**Protein FAM50B (FAM50B) in Homo sapiens [Q9Y247]**

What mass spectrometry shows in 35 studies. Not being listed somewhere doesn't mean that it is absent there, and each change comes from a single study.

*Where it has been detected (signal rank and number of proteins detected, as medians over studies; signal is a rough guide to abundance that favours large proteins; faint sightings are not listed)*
- ACH-3P cells  rank 1100 of 2600 (1 study)
- ventricular zone  rank 1800 of 2600 (1 study)
- NCI-H2030 cells  rank 3400 of 7900 (1 study)
- CD4+ T cells  rank 3700 of 7700 (2 studies, 2600 to 4700)
- mesenchymal stem cells  rank 3700 of 7500 (1 study)
- WM239A cells  rank 3700 of 7100 (1 study)
- lung tumor  rank 3600 of 6800 (2 studies, 2500 to 4700)
- HEK293T cells  rank 4400 of 8300 (4 studies, 1400 to 5900)
- MCF7 cells  rank 4500 of 8000 (2 studies, 2700 to 6200)
- CD34+ hematopoietic stem/progenitor cells  rank 4200 of 7000 (1 study)
- medulloblastoma  rank 4200 of 7200 (1 study)
- prostate cancer cells  rank 4600 of 8400 (2 studies, 3400 to 5800)
- DKFZ-BT66 cells  rank 3900 of 5700 (1 study)
- NCI-H1975 cells  rank 4700 of 7900 (1 study)
- MAST109 cells  rank 5100 of 8700 (1 study)
- SK-MEL-2 cells  rank 4900 of 8000 (1 study)
- KCNR cells  rank 5300 of 8700 (1 study)
- SK-MEL-28 cells  rank 6400 of 11000 (1 study)
- lymphoma cell lines  rank 5900 of 9100 (1 study)
- SH-SY5Y cells  rank 5900 of 8700 (1 study)
- MDA-MB-468 cells  rank 6600 of 11000 (1 study)
- Merkel cell carcinoma xenograft tumor (Homo sapiens with Mus musculus)  rank 7000 of 11000 (1 study)

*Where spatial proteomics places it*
- nucleus  NCI-H1568 cells, NCI-H1975 cells, NCI-H2009 cells

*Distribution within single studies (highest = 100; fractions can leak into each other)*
- bone cancer cell lines 100, lung cancer cell lines 56, pancreas cancer cell lines 55, upper aerodigestive tract cancer cell lines 52, down to urinary tract cancer cells 8
- HCC1569 cells 100, HCC70 cells 95, HCC1187 cells 88, MCF7 cells 67, down to LCC2 cells 48
- MDA-MB-157 cells 100, HCC1143 cells 97, MCF7 cells 70, SUM149PT cells 63, down to HCC1419 cells 36
- MDA-MB-468 cells 100, HCC1599 cells 84, HCC2157 cells 75, MDA-MB-453 cells 65, down to MDA-MB-231 cells 50
- COG-LL-402h cells 100, MHH-CALL-4 cells 88, Kasumi-10 cells 84, COG-LL-356h cells 70, down to BE-13 cells 6
- HuH-6 cells 100, HLF cells 84, PLC/PRF/5 cells 73, HuH-1 cells 43, down to Huh7 cells 17
- NCI-H2030 cells 100, NCI-H1975 cells 45, SK-MEL-2 cells 43, SK-MEL-147 cells 23, down to MCF7 cells 21
- Huh-6 cells 100, HLF cells 84, PLC/PRF/5 cells 73, HuH-1 cells 43, down to Huh7 cells 17

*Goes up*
- hypoxia (1% O2, 1 week) vs normoxia (21% O2) — human HEK293 wild-type cells — 1.6-fold (n=3)
- chronic heat stress 39 °C for 1 day vs 37 °C, wild type — human HEK293T cells — 1.8-fold (n=3)
- chronic heat stress 39 °C for 4 days vs 37 °C, wild type — human HEK293T cells — 1.5-fold (n=3)
- long-term estrogen deprivation vs parental regular medium — human MCF7 breast cancer cells — 3.4-fold (n=3)

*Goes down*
- adipogenic differentiation (14 days) vs undifferentiated — human bone marrow-derived mesenchymal stromal cells expanded in culture — 6.2-fold (n=5)
- CDS2 knockout vs control sgRNA — human SK-MEL-2 melanoma cells — 3.7-fold (n=4)
- acidic pH 6.4 vs pH 7.4, both in hypoxia — human SW1222 colorectal cancer cells — 1.8-fold (n=3)

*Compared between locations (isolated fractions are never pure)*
- nucleus vs cytosol, resting cells — Homo sapiens CD4+ T cells — 2-fold higher (n=3)